Mus musculus Havcr2 (Hepatitis A virus cellular receptor 2 homolog)

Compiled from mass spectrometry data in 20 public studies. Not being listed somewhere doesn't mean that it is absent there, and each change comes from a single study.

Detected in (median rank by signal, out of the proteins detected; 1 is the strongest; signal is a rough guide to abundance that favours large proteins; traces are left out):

* mast cells [rank 1900 of 6600 (1 study)]
* cerebrospinal fluid [rank 1300 of 1900 (1 study)]
* cultured microglia [rank 3600 of 7000 (1 study)]
* cytotoxic T cells [rank 4200 of 6600 (3 studies, 3500 to 4700)]
* γδT17 cells [rank 4100 of 6100 (1 study)]

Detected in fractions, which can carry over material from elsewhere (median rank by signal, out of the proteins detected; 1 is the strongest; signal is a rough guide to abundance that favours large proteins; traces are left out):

* M1 myeloid leukemia cells, cell surface [rank 110 of 800 (1 study)]
* splenic dendritic cells, plasma membrane [rank 260 of 1400 (1 study)]

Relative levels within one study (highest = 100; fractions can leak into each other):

* cultured microglia 100, BV-2 cells 6

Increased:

* primary CD4+ T cells from mice transduced with an empty vector; CD3/CD28 activation for 24 h vs non-stimulated, empty vector: quantified only in Control 24 h (n=4)
* primary CD4+ T cells from mice transduced with an empty vector; CD3/CD28 activation for 48 h vs non-stimulated, empty vector: quantified only in Control 48 h (n=4)
* mouse CD8 T cells activated and expanded in culture for 8 days; Dot1l knockout vs wild type: 4.7x (n=4)
* mouse CD8 T cells activated and expanded in culture for 8 days; SGC-0946 vs DMSO: 5.4x (n=4)
* Hoxb8-immortalized myeloid progenitors from C57BL/6 mice differentiated into macrophages in culture; CCDC134 knockout vs control sgRen: 1.6x (n=4)
* cultured primary mouse mast cells; IL-4 vs untreated: 2.1x (n=4)
* cultured primary mouse mast cells; IgE and IL-4 vs untreated: 2.5x (n=4)
* mouse NIH-3T3 fibroblasts; valinomycin with oleic acid vs valinomycin alone: quantified only in Valinomycin + oleic acid (n=3)
* serum-free conditioned medium of mouse RAW264.7 macrophage cells; DMXAA (4 h) vs DMSO: 1.9x (n=3)
* murine T cells; hypoxia vs normoxia, wild type: 3.1x (n=4)

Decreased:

* secreted proteins in concentrated culture supernatant of mouse 9091 pancreatic cancer cells; trametinib plus nintedanib (3 days) vs untreated: 3.5x (n=3)
* primary CD4+ T cells from mice transduced with a Foxk1 vector vs primary CD4+ T cells from mice transduced with an empty vector; FOXK1 overexpression vs empty vector, both activated with CD3/CD28 for 48 h: 2.1x (n=4)
* in vitro activated cytotoxic T lymphocytes from mouse, maintained in IL-2; cycloheximide vs none, during 4.5 h anti-CD3 restimulation, wild type: 2.5x (n=4)
* in vitro activated cytotoxic T lymphocytes from mouse, maintained in IL-2; cycloheximide vs none, during 4.5 h anti-CD3 restimulation, Usp30 knockout: 2.7x (n=4)
* Lin-negative leukemia stem cells sorted from spleens of leukemic mice; Slc6a6 (TauT) knockout vs wild type: 2.1x (n=5)
* cell-surface proteins captured from mouse M1 myeloid leukemia cells; MARCH1 overexpression vs control vector: 2.3x (n=5)

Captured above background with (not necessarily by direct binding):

* Strep-Tactin pull-downs from expanded primary CD4+ T cells of mice; Tim-3-OST pull-down vs wild-type control pull-down, unstimulated: 1100x (n=3)
* Strep-Tactin pull-downs from expanded primary CD4+ T cells of mice; Tim-3-OST pull-down vs wild-type control pull-down, pervanadate for 30 s: 1400x (n=3)
* Strep-Tactin pull-downs from expanded primary CD4+ T cells of mice; Tim-3-OST pull-down vs wild-type control pull-down, pervanadate for 120 s: 440x (n=3)
* Strep-Tactin pull-downs from expanded primary CD4+ T cells of mice; Tim-3-OST pull-down vs wild-type control pull-down, pervanadate for 300 s: 900x (n=3)
* Strep-Tactin pull-downs from expanded primary CD4+ T cells of mice; Tim-3-OST pull-down vs wild-type control pull-down, pervanadate for 900 s: 1100x (n=3)

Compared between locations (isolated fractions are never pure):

* Mus musculus T-cell blasts; exosomes vs parental cell lysate: 15x higher (n=3)